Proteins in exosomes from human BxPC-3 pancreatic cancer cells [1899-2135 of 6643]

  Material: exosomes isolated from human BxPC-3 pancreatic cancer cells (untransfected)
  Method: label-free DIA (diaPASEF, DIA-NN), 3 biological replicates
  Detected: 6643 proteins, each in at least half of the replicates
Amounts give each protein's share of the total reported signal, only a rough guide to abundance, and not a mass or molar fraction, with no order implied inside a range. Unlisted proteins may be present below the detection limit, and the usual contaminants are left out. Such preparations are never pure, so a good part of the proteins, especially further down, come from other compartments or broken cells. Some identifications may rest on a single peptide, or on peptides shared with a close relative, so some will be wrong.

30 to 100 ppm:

| gene | accession | annotated in |
| --- | --- | --- |
| AAK1 | Q2M2I8 | cell membrane and membrane |
| ABCC1 | P33527 | cell membrane and basolateral cell membrane |
| ABCD3 | P28288 | peroxisome |
| ABHD14B | Q96IU4 | cytoplasm and nucleus |
| ACOT7 | O00154 | cytoplasm and cytosol |
| ADAM9 | Q13443 | cell membrane and secreted |
| ADAR | P55265 | cytoplasm and nucleus |
| ADGRB1 | O14514 | cell membrane and cell projection |
| ADPGK | Q9BRR6 | secreted |
| AFM | P43652 | secreted |
| AGPS | O00116 | peroxisome |
| AIP | O00170 | cytoplasm |
| AKAP11 | Q9UKA4 | cytoplasm and cytoskeleton |
| ALDH1A1 | P00352 | cytoplasm and cytosol |
| ANKFY1 | Q9P2R3 | cytoplasm and endosome membrane |
| ANKHD1 | Q8IWZ3 | cytoplasm |
| AP1G1 | O43747 | Golgi and cytoplasmic vesicle |
| AP2S1 | P53680 | cell membrane and membrane |
| APOBEC3C | Q9NRW3 | nucleus and cytoplasm |
| AQR | O60306 | nucleus and nucleoplasm |
| ARHGAP4 | P98171 | cytoplasm |
| ATP2B1 | P20020 | cell membrane and basolateral cell membrane |
| ATP5PB | P24539 | mitochondrion |
| ATP5PF | P18859 | mitochondrion |
| ATP6V0D2 | Q8N8Y2 |  |
| BAIAP2 | Q9UQB8 | cytoplasm and membrane |
| BAZ1A | Q9NRL2 | nucleus |
| BCCIP | Q9P287 | nucleus and cytoplasm |
| BHMT | Q93088 | cytoplasm and cytosol |
| BLMH | Q13867 | cytoplasm and cytoplasmic granule |
| BTF3L4 | Q96K17 |  |
| BTK | Q06187 | cytoplasm and cell membrane |
| CC2D1A | Q6P1N0 | cytoplasm and nucleus |
| CCAR1 | Q8IX12 | cytoplasm and perinuclear region |
| CCDC50 | Q8IVM0 | cytoplasm |
| CCDC78 | A2IDD5 | cytoplasm and cytoskeleton |
| CCSER2 | Q9H7U1 | cytoplasm and cytoskeleton |
| CDK5 | Q00535 | cytoplasm and nucleus |
| CERS2 | Q96G23 | endoplasmic reticulum |
| CES1P1 | Q9UKY3 | secreted |
| CGAS | Q8N884 | nucleus and chromosome |
| CIP2A | Q8TCG1 | cytoplasm and chromosome |
| CLSTN1 | O94985 | postsynaptic cell membrane and endoplasmic reticulum |
| CLUH | O75153 | cytoplasm and cytoplasmic granule |
| CNOT1 | A5YKK6 | cytoplasm and p-body |
| COPG2 | Q9UBF2 | cytoplasm and cytosol |
| COX5A | P20674 | mitochondrion |
| CPD | O75976 | cell membrane |
| CSNK1A1 | P48729 | cytoplasm and cytoskeleton |
| CUL4A | Q13619 |  |
| CUL5 | Q93034 | nucleus |
| CUTA | O60888 |  |
| DBN1 | Q16643 | cytoplasm and cell projection |
| DCAF8 | Q5TAQ9 | nucleus and cytoplasm |
| DCTN5 | Q9BTE1 | cytoplasm and cytoskeleton |
| DDX54 | Q8TDD1 | nucleus and nucleolus |
| DENND4A | Q7Z401 | nucleus |
| DIS3 | Q9Y2L1 | cytoplasm and nucleus |
| DNAJC13 | O75165 | early endosome and early endosome membrane |
| DNM1 | Q05193 | cell membrane and membrane |
| DOK2 | O60496 |  |
| DUSP23 | Q9BVJ7 | cytoplasm and cytosol |
| ECHS1 | P30084 | mitochondrion |
| EDIL3 | O43854 | secreted |
| EED | O75530 | nucleus and chromosome |
| EIF2B1 | Q14232 | cytoplasm and cytosol |
| EPB41L4B | Q9H329 | cytoplasm and cell junction |
| EXOC2 | Q96KP1 | midbody and midbody ring |
| F13B | P05160 | secreted |
| FAF2 | Q96CS3 | cytoplasm and lipid droplet |
| FAM161A | Q3B820 | cytoplasm and cytoskeleton |
| FBLN1 | P23142 | secreted and extracellular space |
| FERMT1 | Q9BQL6 | cytoplasm and cytoskeleton |
| FNTA | P49354 |  |
| GALNT2 | Q10471 | Golgi and secreted |
| GDF15 | Q99988 | secreted |
| GIT2 | Q14161 |  |
| GLS | O94925 | mitochondrion and cytoplasm |
| GMDS | O60547 |  |
| GMPPA | Q96IJ6 | cytoplasm |
| GOT2 | P00505 | mitochondrion and cell membrane |
| GRPEL1 | Q9HAV7 | mitochondrion |
| GSTM4 | Q03013 | cytoplasm |
| GTPBP1 | O00178 | cytoplasm |
| H1-3 | P16402 | nucleus and chromosome |
| HEBP2 | Q9Y5Z4 | cytoplasm and mitochondrion |
| HLA-DRB1 | P01911 | cell membrane and endoplasmic reticulum |
| HTATSF1 | O43719 | nucleus and chromosome |
| IDH3A | P50213 | mitochondrion |
| IGFBP7 | Q16270 | secreted |
| ILF2 | Q12905 | nucleus and nucleolus |
| ILKAP | Q9H0C8 | cytoplasm |
| INTS9 | Q9NV88 | nucleus and cytoplasm |
| ITGA2 | P17301 | membrane |
| IWS1 | Q96ST2 | nucleus |
| KHDC4 | Q7Z7F0 | nucleus and cytoplasm |
| KPNA1 | P52294 | cytoplasm and nucleus |
| KRT19 | P08727 |  |
| LAMTOR3 | Q9UHA4 | late endosome membrane |
| LHFPL2 | Q6ZUX7 | membrane |
| LONP1 | P36776 | mitochondrion |
| LRCH3 | Q96II8 | cytoplasm |
| LSG1 | Q9H089 | cytoplasm and endoplasmic reticulum |
| MAP4K4 | G5E948 |  |
| MAPKAPK2 | P49137 | cytoplasm and nucleus |
| MBLAC2 | Q68D91 | endoplasmic reticulum and cell membrane |
| MBP | P02686 | myelin membrane and nucleus |
| METAP2 | P50579 | cytoplasm |
| MFSD2A | Q8NA29 | cell membrane and endoplasmic reticulum |
| MGST1 | P10620 | endoplasmic reticulum and mitochondrion |
| MOB1B | Q7L9L4 | cytoplasm and nucleus |
| MPST | P25325 | cytoplasm and mitochondrion |
| MRPL12 | P52815 | mitochondrion |
| MTPN | P58546 | cytoplasm and nucleus |
| MVB12A | Q96EY5 | cytoplasm and nucleus |
| NAMPT | P43490 | nucleus and cytoplasm |
| NAPG | Q99747 | membrane and Golgi |
| NCBP2 | P52298 | nucleus and cytoplasm |
| NCF1B | A6NI72 | cytoplasm |
| NCF2 | P19878 | cytoplasm |
| NDRG1 | Q92597 | cytoplasm and cytosol |
| NDUFA10 | O95299 | mitochondrion |
| NDUFA4 | O00483 | mitochondrion |
| NFKB1 | P19838 | cytoplasm and nucleus |
| NID1 | P14543 | secreted and extracellular space |
| NIP7 | Q9Y221 | nucleus and nucleolus |
| NUMB | P49757 | cell membrane and endosome membrane |
| OAT | P04181 | mitochondrion |
| OPA1 | O60313 | mitochondrion |
| OSGEP | Q9NPF4 | cytoplasm and nucleus |
| P4HA1 | P13674 | endoplasmic reticulum |
| PARVB | Q9HBI1 | cell junction and focal adhesion |
| PARVG | Q9HBI0 | cell junction and focal adhesion |
| PBDC1 | Q9BVG4 |  |
| PCYOX1 | Q9UHG3 | lysosome |
| PFDN6 | O15212 |  |
| PGRMC2 | O15173 | membrane and nucleus |
| PHF5A | Q7RTV0 | nucleus |
| PITPNB | P48739 | Golgi and endoplasmic reticulum |
| PLEKHO2 | Q8TD55 |  |
| PLS3 | P13797 | cytoplasm |
| PODXL | O00592 | apical cell membrane and cell projection |
| POLR1B | Q9H9Y6 | nucleus and nucleolus |
| PPP2R5A | Q15172 | cytoplasm and nucleus |
| PPP2R5D | Q14738 | cytoplasm and nucleus |
| PPP6R1 | Q9UPN7 | cytoplasm |
| PRCP | P42785 | lysosome |
| PREB | Q9HCU5 | endoplasmic reticulum and nucleus |
| PROSER3 | A0A8Q3WKY7 |  |
| PRPS1 | P60891 |  |
| PRRC1 | Q96M27 | Golgi and cytoplasm |
| PSMB3 | P49720 | cytoplasm and nucleus |
| PSMB9 | P28065 | cytoplasm and nucleus |
| PSPC1 | Q8WXF1 | nucleus and nucleolus |
| PTPN11 | Q06124 | cytoplasm and nucleus |
| PTPN22 | Q9Y2R2 | cytoplasm |
| PUS7 | Q96PZ0 | nucleus |
| QPRT | Q15274 |  |
| RAB23 | Q9ULC3 | cell membrane and cytoplasm |
| RAB33A | Q14088 | cell membrane |
| RAB5A | P20339 | cell membrane and early endosome membrane |
| RABGGTA | Q92696 |  |
| RANBP10 | Q6VN20 | cytoplasm and cytosol |
| RANBP9 | Q96S59 | cytoplasm and nucleus |
| RAP1GDS1 | P52306 | cytoplasm and cytosol |
| RASA1 | P20936 | cytoplasm |
| RECQL | P46063 | nucleus |
| RELA | Q04206 | nucleus and cytoplasm |
| REV3L | O60673 | nucleus |
| RFC4 | P35249 | nucleus |
| RHBDF2 | Q6PJF5 | endoplasmic reticulum and cell membrane |
| RIC8A | Q9NPQ8 | cytoplasm and cell cortex |
| RNMT | O43148 | nucleus |
| RPA2 | P15927 | nucleus and pml body |
| RPA3 | P35244 | nucleus |
| RPIA | P49247 |  |
| RPS6KA3 | P51812 | nucleus and cytoplasm |
| RRP15 | Q9Y3B9 |  |
| SAMM50 | Q9Y512 | mitochondrion and cytoplasm |
| SAP18 | O00422 | nucleus and cytoplasm |
| SAR1B | Q9Y6B6 | endoplasmic reticulum and Golgi |
| SCAF4 | O95104 | nucleus |
| SCRIB | Q14160 | cell membrane and cell junction |
| SDHB | P21912 | mitochondrion |
| SEC24C | P53992 | cytoplasmic vesicle and copii-coated vesicle membrane |
| SEC61B | P60468 | endoplasmic reticulum |
| SERINC1 | Q9NRX5 | endoplasmic reticulum |
| SHFL | Q9NUL5 | cytoplasm and nucleus |
| SIL1 | Q9H173 | endoplasmic reticulum |
| SKP1 | P63208 |  |
| SLC20A2 | Q08357 | cell membrane and apical cell membrane |
| SLC25A24 | Q6NUK1 | mitochondrion |
| SLC39A6 | Q13433 | cell membrane and cell projection |
| SLC4A7 | C9JRP1 |  |
| SMC1A | Q14683 | nucleus and chromosome |
| SMCHD1 | A6NHR9 | chromosome |
| SORD | Q00796 | mitochondrion and cell projection |
| SPAST | Q9UBP0 | membrane and endoplasmic reticulum |
| SPG21 | Q9NZD8 | cytoplasm and cytosol |
| SRP19 | P09132 | cytoplasm and nucleus |
| SRPK1 | Q96SB4 | cytoplasm and nucleus |
| SRPRB | Q9Y5M8 | endoplasmic reticulum |
| STX3 | Q13277 | apical cell membrane and nucleus |
| SUGT1 | Q9Y2Z0 | cytoplasm and nucleus |
| TBC1D15 | Q8TC07 | cytoplasm |
| TBL1XR1 | Q9BZK7 | nucleus |
| TCIRG1 | Q13488 | membrane |
| TFAM | Q00059 | mitochondrion |
| TG | P01266 | secreted |
| THOC6 | Q86W42 | nucleus |
| THY1 | P04216 | cell membrane |
| THYN1 | Q9P016 | nucleus |
| TMCO1 | Q9UM00 | endoplasmic reticulum and Golgi |
| TMED2 | Q15363 | cytoplasmic vesicle membrane and cytoplasmic vesicle |
| TMEM106B | Q9NUM4 | late endosome membrane and lysosome |
| TMEM123 | Q8N131 | membrane |
| TMEM43 | Q9BTV4 | endoplasmic reticulum and nucleus |
| TMSB10 | P63313 | cytoplasm and cytoskeleton |
| TMX3 | Q96JJ7 | endoplasmic reticulum |
| TOM1 | O60784 | cytoplasm and endosome membrane |
| TOR1AIP1 | Q5JTV8 | nucleus |
| TPD52 | P55327 |  |
| TTYH2 | Q9BSA4 | cell membrane |
| TUBGCP2 | Q9BSJ2 | cytoplasm and cytoskeleton |
| UBE2G2 | P60604 | endoplasmic reticulum and lipid droplet |
| UBTD1 | Q9HAC8 |  |
| UGDH | O60701 |  |
| UGGT1 | Q9NYU2 | endoplasmic reticulum |
| USP24 | Q9UPU5 |  |
| USP4 | Q13107 | cytoplasm and nucleus |
| VPS37C | A5D8V6 | late endosome membrane |
| WASHC5 | Q12768 | cytoplasm and cytosol |
| WDR74 | Q6RFH5 | nucleus and nucleolus |
| WHAMMP3 | Q1A5X7 |  |
| WNK1 | Q9H4A3 | cytoplasm and nucleus |
| YKT6 | O15498 | cytoplasm and cytosol |
| ZDHHC20 | Q5W0Z9 | Golgi and cell membrane |